== Guanidinoethyl sulfonate ==

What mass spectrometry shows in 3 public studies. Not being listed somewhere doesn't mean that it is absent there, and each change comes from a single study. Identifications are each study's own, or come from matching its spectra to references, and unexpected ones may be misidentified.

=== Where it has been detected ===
- blood serum (Macaca fascicularis): 1 study
- hepatic portal vein serum (Macaca fascicularis): 1 study
- tumor-infiltrating neutrophils (Mus musculus): 1 study
- blood serum (Mus musculus): 1 study